Proteins of wild-type mouse liver [1-196 of 5316]

Whole liver from wild-type mice was ground in liquid nitrogen, lysed in urea and digested with trypsin. The peptides were measured by data-independent acquisition. These animals serve as controls for mice lacking the mitochondrial protease LONP1 in the liver.

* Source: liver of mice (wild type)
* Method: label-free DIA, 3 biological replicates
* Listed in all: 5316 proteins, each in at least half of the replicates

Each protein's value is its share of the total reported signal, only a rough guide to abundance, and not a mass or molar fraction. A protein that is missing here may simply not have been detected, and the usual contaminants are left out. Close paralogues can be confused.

| Rank | Gene name | Amount (ppm) |
| --- | --- | --- |
| 1 | Fabp1 | 14000 |
| 2 | Ca3 | 9900 |
| 3 | Uox | 8600 |
| 4 | Hmgcs2 | 8500 |
| 5 | Cps1 | 8300 |
| 6 | Gapdh | 8200 |
| 7 | Aldh1l1 | 6900 |
| 8 | Actb/Actg1 | 6800 |
| 9 | Hbb-b1 | 6400 |
| 10 | Ahcy | 6200 |
| 11 | Hsd11b1 | 6100 |
| 12 | Asl | 5800 |
| 13 | Alb | 5300 |
| 14 | Ddt | 5200 |
| 15 | Acaa2 | 5100 |
| 16 | Atp5f1a | 5000 |
| 17 | Acaa1a | 4900 |
| 18 | Ass1 | 4800 |
| 19 | Bhmt | 4800 |
| 20 | Ces3a | 4700 |
| 21 | Eef1a1 | 4500 |
| 22 | Arg1 | 4400 |
| 23 | Aldh8a1 | 4400 |
| 24 | Gnmt | 4300 |
| 25 | Cyb5a | 4300 |
| 26 | Hspa8 | 4100 |
| 27 | Atp5f1b | 4100 |
| 28 | Aldob | 4000 |
| 29 | Uba52 | 4000 |
| 30 | Ugt2b17 | 4000 |
| 31 | H3-5/H3c1/H3c2/… | 3900 |
| 32 | Etfb | 3900 |
| 33 | Ephx2 | 3800 |
| 34 | Sod1 | 3800 |
| 35 | Pc | 3800 |
| 36 | Sord | 3800 |
| 37 | H4c1 | 3800 |
| 38 | Selenbp1 | 3600 |
| 39 | Gsta3 | 3600 |
| 40 | Fah | 3200 |
| 41 | Ehhadh | 3100 |
| 42 | Rps20 | 3100 |
| 43 | Hspd1 | 3000 |
| 44 | Ugt1a1 | 2900 |
| 45 | Aldh1a1 | 2900 |
| 46 | Tkfc | 2800 |
| 47 | Atp5me | 2800 |
| 48 | Gpx1 | 2800 |
| 49 | Haao | 2800 |
| 50 | Aldh4a1 | 2700 |
| 51 | Aldh2 | 2600 |
| 52 | Rgn | 2600 |
| 53 | H2bc7/H2bc14/H2bc3/… | 2600 |
| 54 | Pdia3 | 2600 |
| 55 | H2az1/H2az2 | 2500 |
| 56 | Fbp1 | 2500 |
| 57 | Suclg2 | 2500 |
| 58 | Gstp1 | 2400 |
| 59 | Ces1d | 2400 |
| 60 | Mtco2 | 2400 |
| 61 | P4hb | 2300 |
| 62 | Mup18/Mup6/Mup11 | 2300 |
| 63 | Glul | 2300 |
| 64 | Eno1 | 2300 |
| 65 | Prdx4 | 2300 |
| 66 | Acadl | 2300 |
| 67 | Akr1c6 | 2300 |
| 68 | Adk | 2200 |
| 69 | Cyp1a2 | 2200 |
| 70 | Hspa9 | 2200 |
| 71 | Etfa | 2200 |
| 72 | Gstm1 | 2100 |
| 73 | Mdh1 | 2100 |
| 74 | Adh1 | 2100 |
| 75 | Hba | 2100 |
| 76 | Sult2a8 | 2100 |
| 77 | Hadhb | 2100 |
| 78 | Hadha | 2100 |
| 79 | Cyp2d26 | 2000 |
| 80 | Ces2a | 2000 |
| 81 | Sardh | 2000 |
| 82 | Nme2 | 2000 |
| 83 | Rps16 | 2000 |
| 84 | Got2 | 2000 |
| 85 | Glo1 | 2000 |
| 86 | Decr1 | 1900 |
| 87 | Ndufab1 | 1900 |
| 88 | Khk | 1900 |
| 89 | Scp2 | 1900 |
| 90 | Otc | 1900 |
| 91 | Slc27a5 | 1900 |
| 92 | Ywhae | 1900 |
| 93 | Ppia | 1900 |
| 94 | Tpi1 | 1900 |
| 95 | Tst | 1900 |
| 96 | Rps18 | 1900 |
| 97 | Hspa5 | 1800 |
| 98 | Mettl26 | 1800 |
| 99 | Cat | 1800 |
| 100 | Pgam1 | 1800 |
| 101 | Apoa1 | 1800 |
| 102 | Hsd17b13 | 1700 |
| 103 | Mgst1 | 1700 |
| 104 | Fmo5 | 1700 |
| 105 | Prdx1 | 1700 |
| 106 | Krt8 | 1700 |
| 107 | Mat1a | 1700 |
| 108 | Rpl10 | 1700 |
| 109 | Tubb4b | 1700 |
| 110 | Gstz1 | 1700 |
| 111 | Akr1a1 | 1700 |
| 112 | Slc27a2 | 1700 |
| 113 | Eef2 | 1700 |
| 114 | Mup3 | 1700 |
| 115 | Oat | 1600 |
| 116 | Pygl | 1600 |
| 117 | Acat2 | 1600 |
| 118 | Slc25a5 | 1600 |
| 119 | Glud1 | 1600 |
| 120 | Rdx | 1600 |
| 121 | Rida | 1500 |
| 122 | Uqcrc1 | 1500 |
| 123 | Hsp90ab1 | 1500 |
| 124 | Inmt | 1500 |
| 125 | Cyp2e1 | 1400 |
| 126 | Fasn | 1400 |
| 127 | Rps7 | 1400 |
| 128 | Slc25a13 | 1400 |
| 129 | Ethe1 | 1400 |
| 130 | Uqcrb | 1400 |
| 131 | Ldha | 1400 |
| 132 | Psme1 | 1400 |
| 133 | Calr | 1400 |
| 134 | Shmt1 | 1400 |
| 135 | Pah | 1400 |
| 136 | Hgd | 1400 |
| 137 | Atp5f1c | 1400 |
| 138 | Grhpr | 1400 |
| 139 | Hacl1 | 1300 |
| 140 | Vcp | 1300 |
| 141 | Acsm1 | 1300 |
| 142 | Acsl1 | 1300 |
| 143 | Cox6b1 | 1300 |
| 144 | Prdx5 | 1300 |
| 145 | Reep6 | 1300 |
| 146 | Hadh | 1300 |
| 147 | Atp5pd | 1300 |
| 148 | Rps15 | 1300 |
| 149 | Acadm | 1300 |
| 150 | Acat1 | 1300 |
| 151 | Abat | 1300 |
| 152 | Ugt2a3 | 1300 |
| 153 | Ephx1 | 1300 |
| 154 | Cyp2f2 | 1300 |
| 155 | Glyat | 1300 |
| 156 | Gm4952 | 1200 |
| 157 | Atp5f1d | 1200 |
| 158 | Uqcrfs1 | 1200 |
| 159 | Pebp1 | 1200 |
| 160 | Acads | 1200 |
| 161 | Hnrnpa3 | 1200 |
| 162 | Comt | 1200 |
| 163 | Prdx6 | 1200 |
| 164 | Uqcrc2 | 1200 |
| 165 | Hpd | 1200 |
| 166 | Gpd1 | 1200 |
| 167 | Q91V76 | 1200 |
| 168 | Qprt | 1100 |
| 169 | Mdh2 | 1100 |
| 170 | Mtarc2 | 1100 |
| 171 | Actn4 | 1100 |
| 172 | Pipox | 1100 |
| 173 | Qdpr | 1100 |
| 174 | Ftcd | 1100 |
| 175 | Rps4x | 1100 |
| 176 | Gsto1 | 1100 |
| 177 | Cth | 1100 |
| 178 | Hnrnpa2b1 | 1100 |
| 179 | Cpt1a | 1100 |
| 180 | Krt18 | 1100 |
| 181 | Cyp2d9 | 1100 |
| 182 | Ces1f | 1100 |
| 183 | Mpc2 | 1100 |
| 184 | Por | 1100 |
| 185 | Gjb1 | 1100 |
| 186 | Atp5mf | 1100 |
| 187 | Aldh7a1 | 1100 |
| 188 | Aldh6a1 | 1100 |
| 189 | Pdia6 | 1100 |
| 190 | H1-4 | 1100 |
| 191 | Acox1 | 1100 |
| 192 | Mttp | 1100 |
| 193 | Cs | 1100 |
| 194 | Dpys | 1100 |
| 195 | Cisd1 | 1100 |
| 196 | Ces2e | 1100 |

Fatty acid-binding protein 1 is the most abundant protein. The urea cycle enzymes Cps1, Asl, Ass1 and Arg1 and the methionine-cycle enzymes Ahcy, Bhmt and Gnmt rank near the top, as expected for hepatocytes. Hemoglobin beta reflects blood retained in this highly perfused organ.